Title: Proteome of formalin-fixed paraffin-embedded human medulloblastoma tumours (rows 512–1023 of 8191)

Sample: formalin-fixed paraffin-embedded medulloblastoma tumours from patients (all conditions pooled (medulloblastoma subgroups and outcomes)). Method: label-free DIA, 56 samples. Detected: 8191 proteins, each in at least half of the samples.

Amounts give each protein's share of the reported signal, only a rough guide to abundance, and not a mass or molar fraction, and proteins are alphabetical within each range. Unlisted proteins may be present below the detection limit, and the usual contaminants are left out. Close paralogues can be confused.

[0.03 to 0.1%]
Alpha-actinin-1 (ACTN1); Alpha-actinin-4 (ACTN4); Methylmalonate-semialdehyde/malonate-semialdehyde dehydrogenase [acylating], mitochondrial (ALDH6A1); Sodium/potassium-transporting ATPase subunit alpha-1 (ATP1A1); Carbonic anhydrase 4 (CA4); Coatomer subunit beta' (COPB2); Cystatin-B (CSTB); Dihydrolipoyllysine-residue succinyltransferase component of 2-oxoglutarate dehydrogenase complex, mitochondrial (DLST); 116 kDa U5 small nuclear ribonucleoprotein component (EFTUD2); Eukaryotic translation initiation factor 3 subunit B (EIF3B); Fibulin-1 (FBLN1); Peptidyl-prolyl cis-trans isomerase FKBP3 (FKBP3); Aspartate aminotransferase, cytoplasmic (GOT1); Hydroxyacyl-coenzyme A dehydrogenase, mitochondrial (HADH); Hypoxanthine-guanine phosphoribosyltransferase (HPRT1); Peroxisomal multifunctional enzyme type 2 (HSD17B4); Immunoglobulin superfamily member 21 (IGSF21); Alpha-internexin (INA); Kinesin-1 heavy chain (KIF5B); LIM and SH3 domain protein 1 (LASP1); Leukotriene A-4 hydrolase (LTA4H); Microtubule-actin cross-linking factor 1, isoforms 1/2/3/4/5 (MACF1); S-adenosylmethionine synthase isoform type-2 (MAT2A); MYG1 exonuclease (MYG1); N-acetyl-D-glucosamine kinase (NAGK); Nucleosome assembly protein 1-like 4 (NAP1L4).
Purine nucleoside phosphorylase (PNP); 26S proteasome regulatory subunit 7 (PSMC2); 26S proteasome regulatory subunit 8 (PSMC5); 26S proteasome non-ATPase regulatory subunit 2 (PSMD2); Glycogen phosphorylase, brain form (PYGB); RNA transcription, translation and transport factor protein (RTRAF); Protein transport protein Sec31A (SEC31A); Stomatin (STOM); Heterogeneous nuclear ribonucleoprotein Q (SYNCRIP); Transgelin (TAGLN); Thioredoxin (TXN); Thioredoxin domain-containing protein 17 (TXNDC17); SUMO-conjugating enzyme UBC9 (UBE2I); UDP-glucose:glycoprotein glucosyltransferase 1 (UGGT1); Valine--tRNA ligase (VARS1); Methylosome protein WDR77 (WDR77); Y-box-binding protein 1 (YBX1).

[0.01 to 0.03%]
Alpha-1B-glycoprotein (A1BG); Alanine--tRNA ligase, cytoplasmic (AARS1); Palmitoyl-protein thioesterase ABHD10, mitochondrial (ABHD10); Apoptotic chromatin condensation inducer in the nucleus (ACIN1); Cytoplasmic aconitate hydratase (ACO1); Acyl-coenzyme A thioesterase 1 (ACOT1); Actin, aortic smooth muscle (ACTA2); Actin-related protein 2 (ACTR2); Double-stranded RNA-specific adenosine deaminase (ADAR).
Alpha-adducin (ADD1); Alcohol dehydrogenase class-3 (ADH5); Agrin (AGRN); Activator of 90 kDa heat shock protein ATPase homolog 1 (AHSA1); Adenylate kinase 2, mitochondrial (AK2); GTP:AMP phosphotransferase AK3, mitochondrial (AK3); ALBU; Aldehyde dehydrogenase 1A1 (ALDH1A1); Aldehyde dehydrogenase X, mitochondrial (ALDH1B1).
Aldehyde dehydrogenase family 3 member A2 (ALDH3A2); Delta-1-pyrroline-5-carboxylate dehydrogenase, mitochondrial (ALDH4A1); Succinate-semialdehyde dehydrogenase, mitochondrial (ALDH5A1); THO complex subunit 4 (ALYREF); APC membrane recruitment protein 2 (AMER2); Amphiphysin (AMPH); Annexin A1 (ANXA1); Annexin A7 (ANXA7); AP-1 complex subunit beta-1 (AP1B1).
AP-1 complex subunit mu-1 (AP1M1); AP-2 complex subunit alpha-1 (AP2A1); AP-2 complex subunit alpha-2 (AP2A2); AP-2 complex subunit mu (AP2M1); AP-2 complex subunit sigma (AP2S1); AP-3 complex subunit beta-2 (AP3B2); Acylamino-acid-releasing enzyme (APEH); Adipocyte plasma membrane-associated protein (APMAP); Apolipoprotein B-100 (APOB).
Apolipoprotein D (APOD); Apolipoprotein E (APOE); Adenine phosphoribosyltransferase (APRT); Coatomer subunit delta (ARCN1); Rho GTPase-activating protein 1 (ARHGAP1); Actin-related protein 2/3 complex subunit 1A (ARPC1A); Actin-related protein 2/3 complex subunit 2 (ARPC2); Actin-related protein 2/3 complex subunit 5 (ARPC5); Acid ceramidase (ASAH1).
Argininosuccinate synthase (ASS1); Sodium/potassium-transporting ATPase subunit beta-1 (ATP1B1); ATP synthase F(1) complex subunit delta, mitochondrial (ATP5F1D); ATP synthase F(0) complex subunit g, mitochondrial (ATP5MG); V-type proton ATPase 116 kDa subunit a 1 (ATP6V0A1); V-type proton ATPase subunit H (ATP6V1H); Ataxin-2-like protein (ATXN2L); Brain acid soluble protein 1 (BASP1); Apoptosis regulator BAX (BAX).
Biglycan (BGN); Flavin reductase (NADPH) (BLVRB); Bisphosphoglycerate mutase (BPGM); C4b-binding protein alpha chain (C4BPA); Calcium-dependent secretion activator 1 (CADPS); Caldesmon (CALD1); Calcium/calmodulin-dependent protein kinase type II subunit delta (CAMK2D); Calpain small subunit 1 (CAPNS1); Caprin-1 (CAPRIN1).
Calcium-regulated heat-stable protein 1 (CARHSP1); Cell division cycle and apoptosis regulator protein 1 (CCAR1); CD44 antigen (CD44); Cell division cycle 5-like protein (CDC5L); Cadherin-2 (CDH2); CUGBP Elav-like family member 1 (CELF1); Centrosomal protein of 170 kDa (CEP170); Charged multivesicular body protein 1b (CHMP1B); Creatine kinase U-type, mitochondrial (CKMT1A).
CLIP-associating protein 2 (CLASP2); Clusterin (CLU); N-acylneuraminate cytidylyltransferase (CMAS); CCR4-NOT transcription complex subunit 1 (CNOT1); 2',3'-cyclic-nucleotide 3'-phosphodiesterase (CNP); Collagen alpha-1(XIV) chain (COL14A1); Collagen alpha-1(III) chain (COL3A1); COP9 signalosome complex subunit 3 (COPS3); COP9 signalosome complex subunit 4 (COPS4).
Coronin-1A (CORO1A); Coronin-1B (CORO1B); Cytochrome c oxidase subunit 5B, mitochondrial (COX5B); Cytochrome c oxidase subunit 7A2, mitochondrial (COX7A2); Carboxypeptidase E (CPE); Copine-1 (CPNE1); Copine-3 (CPNE3); Cleavage and polyadenylation specificity factor subunit 1 (CPSF1); Cleavage and polyadenylation specificity factor subunit 7 (CPSF7).
Adapter molecule crk (CRK); Crk-like protein (CRKL); Quinone oxidoreductase (CRYZ); Tyrosine-protein kinase CSK (CSK); Casein kinase II subunit alpha (CSNK2A1); C-terminal-binding protein 2 (CTBP2); Catenin alpha-1 (CTNNA1); Catenin beta-1 (CTNNB1); Beta-catenin-like protein 1 (CTNNBL1).
Catenin delta-1 (CTNND1); Cathepsin B (CTSB); Src substrate cortactin (CTTN); Cullin-3 (CUL3); Protein CutA (CUTA); Dachshund homolog 1 (DACH1); Serine/threonine-protein kinase DCLK2 (DCLK2); Dynactin subunit 1 (DCTN1); Dynactin subunit 3 (DCTN3).
Dynactin subunit 4 (DCTN4); L-xylulose reductase (DCXR); Probable ATP-dependent RNA helicase DDX23 (DDX23); ATP-dependent RNA helicase DDX3X (DDX3X); ATP-dependent RNA helicase DDX42 (DDX42); Probable ATP-dependent RNA helicase DDX46 (DDX46); Probable ATP-dependent RNA helicase DDX6 (DDX6); 2,4-dienoyl-CoA reductase [(3E)-enoyl-CoA-producing], mitochondrial (DECR1); Dehydrogenase/reductase SDR family member 7 (DHRS7).
ATP-dependent RNA helicase DHX30 (DHX30); H/ACA ribonucleoprotein complex subunit DKC1 (DKC1); Dihydrolipoyllysine-residue acetyltransferase component of pyruvate dehydrogenase complex, mitochondrial (DLAT); Dihydrolipoyl dehydrogenase, mitochondrial (DLD); Dynamin-1-like protein (DNM1L); Dynamin-2 (DNM2); DNA (cytosine-5)-methyltransferase 3A (DNMT3A); Protein dpy-30 homolog (DPY30); Thymidylate kinase (DTYMK).
Enoyl-CoA hydratase, mitochondrial (ECHS1); Enoyl-CoA delta isomerase 1, mitochondrial (ECI1); Endothelial differentiation-related factor 1 (EDF1); Eukaryotic translation initiation factor 3 subunit F (EIF3F); Eukaryotic initiation factor 4A-I (EIF4A1); Eukaryotic translation initiation factor 4B (EIF4B); Eukaryotic translation initiation factor 4 gamma 2 (EIF4G2); Eukaryotic translation initiation factor 5 (EIF5); ELAV-like protein 2 (ELAVL2).
ELAV-like protein 3 (ELAVL3); Elongin-B (ELOB); Band 4.1-like protein 3 (EPB41L3); Epoxide hydrolase 1 (EPHX1); EPM2A-interacting protein 1 (EPM2AIP1); Bifunctional glutamate/proline--tRNA ligase (EPRS1); Enhancer of rudimentary homolog (ERH); Eukaryotic peptide chain release factor subunit 1 (ETF1); Fatty acid-binding protein 5 (FABP5).
Fatty acid-binding protein, brain (FABP7); FAS-associated factor 2 (FAF2); Constitutive coactivator of PPAR-gamma-like protein 1 (FAM120A); Protein FAM98B (FAM98B); rRNA 2'-O-methyltransferase fibrillarin (FBL); NADPH:adrenodoxin oxidoreductase, mitochondrial (FDXR); Flap endonuclease 1 (FEN1); Filamin-C (FLNC); Flotillin-1 (FLOT1).
Fructosamine-3-kinase (FN3K); Ferritin heavy chain (FTH1); Ferritin light chain (FTL); Ras GTPase-activating protein-binding protein 1 (G3BP1); Ras GTPase-activating protein-binding protein 2 (G3BP2); Glucose-6-phosphate 1-dehydrogenase (G6PD); Glycine--tRNA ligase (GARS1); Trifunctional purine biosynthetic protein adenosine-3 (GART); Vitamin D-binding protein (GC).
Glutaryl-CoA dehydrogenase, mitochondrial (GCDH); ATPase GET3 (GET3); GDP-L-fucose synthase (GFUS); Gamma-glutamyl hydrolase (GGH); Glutaredoxin-3 (GLRX3); Glutamine synthetase (GLUL); Glia maturation factor beta (GMFB); GMP synthase [glutamine-hydrolyzing] (GMPS); Guanine nucleotide-binding protein subunit alpha-11 (GNA11).
Guanine nucleotide-binding protein subunit alpha-13 (GNA13); Guanine nucleotide-binding protein G(i) subunit alpha-3 (GNAI3); Guanine nucleotide-binding protein G(I)/G(S)/G(T) subunit beta-1 (GNB1); Guanine nucleotide-binding protein-like 1 (GNL1); Gephyrin (GPHN); COP9 signalosome complex subunit 1 (GPS1); Glyoxylate reductase/hydroxypyruvate reductase (GRHPR); Glutathione reductase, mitochondrial (GSR); Glutathione synthetase (GSS).
Glutathione S-transferase omega-1 (GSTO1); Histone H2B type 3-B (H2BC26); Very-long-chain (3R)-3-hydroxyacyl-CoA dehydratase 3 (HACD3); Trifunctional enzyme subunit alpha, mitochondrial (HADHA); Hemoglobin subunit gamma-2 (HBG2); Histone deacetylase 2 (HDAC2); Hepatocyte growth factor-regulated tyrosine kinase substrate (HGS); HLA class I histocompatibility antigen, A alpha chain (HLA-A); High mobility group protein B3 (HMGB3).
Heterogeneous nuclear ribonucleoprotein F (HNRNPF); Heterogeneous nuclear ribonucleoprotein H2 (HNRNPH2); Hemopexin (HPX); Inactive hydroxysteroid dehydrogenase-like protein 1 (HSDL1); Heat shock 70 kDa protein 4 (HSPA4); Isoleucine--tRNA ligase, cytoplasmic (IARS1); Isocitrate dehydrogenase [NAD] subunit alpha, mitochondrial (IDH3A); Immunoglobulin kappa constant (IGKC); MICOS complex subunit MIC60 (IMMT).
Importin-5 (IPO5); Importin-7 (IPO7); Importin-9 (IPO9); Ras GTPase-activating-like protein IQGAP1 (IQGAP1); Inositol-3-phosphate synthase 1 (ISYNA1); Integrin alpha-IIb (ITGA2B); Kinesin heavy chain isoform 5C (KIF5C); Kinesin light chain 1 (KLC1); Neural cell adhesion molecule L1 (L1CAM).
Laminin subunit alpha-2 (LAMA2); Laminin subunit alpha-5 (LAMA5); Laminin subunit gamma-1 (LAMC1); Laminin subunit gamma-3 (LAMC3); Lysosome-associated membrane glycoprotein 2 (LAMP2); Cytosol aminopeptidase (LAP3); Leucine--tRNA ligase, cytoplasmic (LARS1); Delta(14)-sterol reductase LBR (LBR); Galectin-1 (LGALS1).
Protein lin-7 homolog C (LIN7C); Vesicular integral-membrane protein VIP36 (LMAN2); Lon protease homolog, mitochondrial (LONP1); Prolow-density lipoprotein receptor-related protein 1 (LRP1); U6 snRNA-associated Sm-like protein LSm6 (LSM6); U6 snRNA-associated Sm-like protein LSm8 (LSM8); Lactotransferrin (LTF); Putative RNA-binding protein Luc7-like 2 (LUC7L2); Amine oxidase [flavin-containing] B (MAOB).
Myristoylated alanine-rich C-kinase substrate (MARCKS); Methionine adenosyltransferase 2 subunit beta (MAT2B); DNA replication licensing factor MCM2 (MCM2); DNA replication licensing factor MCM3 (MCM3); DNA replication licensing factor MCM4 (MCM4); DNA replication licensing factor MCM6 (MCM6); Malignant T-cell-amplified sequence 1 (MCTS1); NAD-dependent malic enzyme, mitochondrial (ME2); DNA-3-methyladenine glycosylase (MPG).
3-mercaptopyruvate sulfurtransferase (MPST); DNA mismatch repair protein Msh2 (MSH2); DNA mismatch repair protein Msh6 (MSH6); RNA-binding protein Musashi homolog 1 (MSI1); Moesin (MSN); Mitochondrial carrier homolog 2 (MTCH2); Myotrophin (MTPN); Exosome RNA helicase MTR4 (MTREX); Myosin regulatory light polypeptide 9 (MYL9).
Unconventional myosin-XVIIIa (MYO18A); Unconventional myosin-Ib (MYO1B); NAD kinase 2, mitochondrial (NADK2); Nicotinamide phosphoribosyltransferase (NAMPT); N-acetylneuraminate-9-phosphate synthase (NANS); Nuclear autoantigenic sperm protein (NASP); NAD(P)H-hydrate epimerase (NAXE); Nck-associated protein 1 (NCKAP1); BOS complex subunit NCLN (NCLN).
Nuclear receptor coactivator 5 (NCOA5); NADH dehydrogenase [ubiquinone] 1 alpha subcomplex subunit 13 (NDUFA13); Cytochrome c oxidase subunit NDUFA4 (NDUFA4); NADH dehydrogenase [ubiquinone] 1 beta subcomplex subunit 8, mitochondrial (NDUFB8); NADH dehydrogenase [ubiquinone] iron-sulfur protein 2, mitochondrial (NDUFS2); NADH dehydrogenase [ubiquinone] iron-sulfur protein 3, mitochondrial (NDUFS3); NADH dehydrogenase [ubiquinone] flavoprotein 1, mitochondrial (NDUFV1); Nestin (NES); Nuclear factor 1 B-type (NFIB).
Nuclear transcription factor Y subunit gamma (NFYC); Nidogen-2 (NID2); Deaminated glutathione amidase (NIT1); Omega-amidase NIT2 (NIT2); NAD(P) transhydrogenase, mitochondrial (NNT); Nucleolar protein 58 (NOP58); Neuroplastin (NPTN); Neuronal cell adhesion molecule (NRCAM); ADP-sugar pyrophosphatase (NUDT5).
Nuclear pore complex protein Nup93 (NUP93); Nuclear transport factor 2 (NUTF2); Protein O-GlcNAcase (OGA); 2-oxoglutarate dehydrogenase complex component E1 (OGDH); Obg-like ATPase 1 (OLA1); Dynamin-like GTPase OPA1, mitochondrial (OPA1); Alpha-1-acid glycoprotein 1 (ORM1); Polyadenylate-binding protein 4 (PABPC4); Polyadenylate-binding protein 2 (PABPN1).
Platelet-activating factor acetylhydrolase IB subunit beta (PAFAH1B1); Protein PAXX (PAXX); Proliferating cell nuclear antigen (PCNA); Prenylcysteine oxidase 1 (PCYOX1); Programmed cell death 6-interacting protein (PDCD6IP); Xaa-Pro dipeptidase (PEPD); Phosphoribosylformylglycinamidine synthase (PFAS); Prefoldin subunit 2 (PFDN2); ATP-dependent 6-phosphofructokinase, liver type (PFKL).
Phosphoglucomutase-1 (PGM1); 5-phosphohydroxy-L-lysine phospho-lyase (PHYKPL); PITH domain-containing protein 1 (PITHD1); Plexin-B2 (PLXNB2); Phosphomevalonate kinase (PMVK); Pinin (PNN); DNA-directed RNA polymerase II subunit RPB1 (POLR2A); DNA-directed RNA polymerase II subunit RPB2 (POLR2B); NADPH--cytochrome P450 reductase (POR).
Protein phosphatase 1G (PPM1G); Protein phosphatase methylesterase 1 (PPME1); Serine/threonine-protein phosphatase PP1-alpha catalytic subunit (PPP1CA); Protein phosphatase 1 regulatory subunit 7 (PPP1R7); Protein phosphatase 3 catalytic subunit alpha (PPP3CA); Peroxiredoxin-4 (PRDX4); cAMP-dependent protein kinase type II-beta regulatory subunit (PRKAR2B); Protein arginine N-methyltransferase 1 (PRMT1); Protein arginine N-methyltransferase 5 (PRMT5).
U4/U6 small nuclear ribonucleoprotein Prp31 (PRPF31); Pre-mRNA-processing factor 6 (PRPF6); Proline-rich protein 36 (PRR36); Prosaposin (PSAP); Proteasome subunit alpha type-3 (PSMA3); Proteasome subunit beta type-2 (PSMB2); Proteasome subunit beta type-3 (PSMB3); Proteasome subunit beta type-4 (PSMB4); 26S proteasome regulatory subunit 6A (PSMC3).
26S proteasome regulatory subunit 6B (PSMC4); 26S proteasome non-ATPase regulatory subunit 1 (PSMD1); 26S proteasome non-ATPase regulatory subunit 11 (PSMD11); 26S proteasome non-ATPase regulatory subunit 12 (PSMD12); 26S proteasome non-ATPase regulatory subunit 13 (PSMD13); 26S proteasome non-ATPase regulatory subunit 5 (PSMD5); 26S proteasome non-ATPase regulatory subunit 6 (PSMD6); Prostaglandin E synthase 3 (PTGES3); Parathymosin (PTMS).
Tyrosine-protein phosphatase non-receptor type 11 (PTPN11); Tyrosine-protein phosphatase non-receptor type 23 (PTPN23); Poly(U)-binding-splicing factor PUF60 (PUF60); Transcriptional activator protein Pur-alpha (PURA); Glutamine--tRNA ligase (QARS1); Dihydropteridine reductase (QDPR); Ras-related protein Rab-14 (RAB14); Ras-related protein Rab-18 (RAB18); Ran-specific GTPase-activating protein (RANBP1).
Arginine--tRNA ligase, cytoplasmic (RARS1); RNA-binding protein 12 (RBM12); RNA-binding protein 12B (RBM12B); RNA-binding protein 25 (RBM25); RNA-binding protein 3 (RBM3); Regulator of chromosome condensation (RCC1); Reticulocalbin-1 (RCN1); Chaperone Ric-8A (RIC8A); Aminopeptidase B (RNPEP).
Replication protein A 70 kDa DNA-binding subunit (RPA1); Large ribosomal subunit protein uL16 (RPL10); Large ribosomal subunit protein uL13 (RPL13A); Large ribosomal subunit protein eL21 (RPL21); Large ribosomal subunit protein eL32 (RPL32); Large ribosomal subunit protein eL36 (RPL36); Ribosomal protein eL42-like (RPL36AL); Large ribosomal subunit protein P2 (RPLP2); Dolichyl-diphosphooligosaccharide--protein glycosyltransferase subunit 2 (RPN2).
Regulation of nuclear pre-mRNA domain-containing protein 1B (RPRD1B); Small ribosomal subunit protein eS12 (RPS12); Small ribosomal subunit protein eS17 (RPS17); Small ribosomal subunit protein uS10 (RPS20); Small ribosomal subunit protein eS26 (RPS26); Small ribosomal subunit protein eS28 (RPS28); Small ribosomal subunit protein uS7 (RPS5); Small ribosomal subunit protein eS6 (RPS6); Ribosomal L1 domain-containing protein 1 (RSL1D1).
Reticulon-1 (RTN1); Protein S100-B (S100B); Scaffold attachment factor B1 (SAFB); Deoxynucleoside triphosphate triphosphohydrolase SAMHD1 (SAMHD1); Histone deacetylase complex subunit SAP18 (SAP18); NAD(+) hydrolase SARM1 (SARM1); Serine--tRNA ligase, cytoplasmic (SARS1); Secernin-1 (SCRN1); Vesicle-trafficking protein SEC22b (SEC22B).
Protein transport protein Sec23A (SEC23A); Protein transport protein Sec24C (SEC24C); Septin-11 (SEPTIN11); Neuronal-specific septin-3 (SEPTIN3); Septin-5 (SEPTIN5); Serpin B6 (SERPINB6); Antithrombin-III (SERPINC1); Plasma protease C1 inhibitor (SERPING1); Seizure 6-like protein (SEZ6L).
Splicing factor 1 (SF1); Splicing factor 3A subunit 3 (SF3A3); Splicing factor 3B subunit 2 (SF3B2); Splicing factor 3B subunit 6 (SF3B6); Sideroflexin-3 (SFXN3); Adapter SH3BGRL (SH3BGRL); Mitochondrial 2-oxoglutarate/malate carrier protein (SLC25A11); Electrogenic aspartate/glutamate antiporter SLC25A13, mitochondrial (SLC25A13); ADP/ATP translocase 1 (SLC25A4).
ADP/ATP translocase 2 (SLC25A5); ADP/ATP translocase 3 (SLC25A6); Solute carrier family 2, facilitated glucose transporter member 1 (SLC2A1); SWI/SNF-related matrix-associated actin-dependent regulator of chromatin subfamily A member 5 (SMARCA5); Structural maintenance of chromosomes protein 1A (SMC1A); Structural maintenance of chromosomes protein 3 (SMC3); WD40 repeat-containing protein SMU1 (SMU1); Synaptosomal-associated protein 25 (SNAP25); SNW domain-containing protein 1 (SNW1).
Sorting nexin-3 (SNX3); Superoxide dismutase [Mn], mitochondrial (SOD2); Protein SON (SON); Spectrin beta chain, non-erythrocytic 2 (SPTBN2); Spermidine synthase (SRM); Signal recognition particle 9 kDa protein (SRP9); Serrate RNA effector molecule homolog (SRRT); Serine/arginine-rich splicing factor 11 (SRSF11); Serine/arginine-rich splicing factor 2 (SRSF2).
Single-stranded DNA-binding protein, mitochondrial (SSBP1); FACT complex subunit SSRP1 (SSRP1); Dolichyl-diphosphooligosaccharide--protein glycosyltransferase subunit STT3A (STT3A); Activated RNA polymerase II transcriptional coactivator p15 (SUB1); SURP and G-patch domain-containing protein 2 (SUGP2); FACT complex subunit SPT16 (SUPT16H); Transcription elongation factor SPT6 (SUPT6H); Surfeit locus protein 4 (SURF4); Nesprin-2 (SYNE2).
Transgelin-3 (TAGLN3); TAR DNA-binding protein 43 (TARDBP); Threonine--tRNA ligase 1, cytoplasmic (TARS1); Tubulin-specific chaperone A (TBCA); Transcription elongation factor A protein 1 (TCEA1); Transcription elongation regulator 1 (TCERG1); Telomeric repeat-binding factor 2-interacting protein 1 (TERF2IP); Transcription factor A, mitochondrial (TFAM); Thrombospondin-1 (THBS1).
Thimet oligopeptidase (THOP1); Thyroid hormone receptor-associated protein 3 (THRAP3); Thymocyte nuclear protein 1 (THYN1); Transmembrane emp24 domain-containing protein 10 (TMED10); Transmembrane emp24 domain-containing protein 9 (TMED9); Transmembrane protein 43 (TMEM43); Thymosin beta-10 (TMSB10); Thioredoxin-related transmembrane protein 1 (TMX1); Tenascin (TNC).
Transportin-1 (TNPO1); DNA topoisomerase 1 (TOP1); Tropomyosin alpha-4 chain (TPM4); Tripeptidyl-peptidase 1 (TPP1); Heat shock protein 75 kDa, mitochondrial (TRAP1); Translin (TSN); Tubulin--tyrosine ligase-like protein 12 (TTLL12); Tubulin beta-1 chain (TUBB1); Tubulin beta-4A chain (TUBB4A).
Tubulin gamma-1 chain (TUBG1); Thioredoxin domain-containing protein 5 (TXNDC5); Thioredoxin reductase 1, cytoplasmic (TXNRD1); U2 snRNP-associated SURP motif-containing protein (U2SURP); Ubiquitin-conjugating enzyme E2 variant 1 (UBE2V1); Ubiquitin-conjugating enzyme E2 variant 2 (UBE2V2); Ubiquitin-like protein 5 (UBL5); E3 ubiquitin-protein ligase UBR4 (UBR4); Nucleolar transcription factor 1 (UBTF).
UBX domain-containing protein 1 (UBXN1); Ubiquitin recognition factor in ER-associated degradation protein 1 (UFD1); Ubiquitin-fold modifier 1 (UFM1); UDP-glucose 6-dehydrogenase (UGDH); UTP--glucose-1-phosphate uridylyltransferase (UGP2); Cytochrome b-c1 complex subunit 7 (UQCRB); General vesicular transport factor p115 (USO1); Ubiquitin carboxyl-terminal hydrolase 7 (USP7); Vacuolar protein sorting-associated protein 29 (VPS29).
Vacuolar protein sorting-associated protein VTA1 homolog (VTA1); Tryptophan--tRNA ligase, cytoplasmic (WARS1); WW domain-binding protein 11 (WBP11); WW domain-binding protein 2 (WBP2); Exportin-7 (XPO7); DNA repair protein XRCC1 (XRCC1); 14-3-3 protein eta (YWHAH); 14-3-3 protein theta (YWHAQ); Zinc finger protein 512 (ZNF512).
Zyxin (ZYX).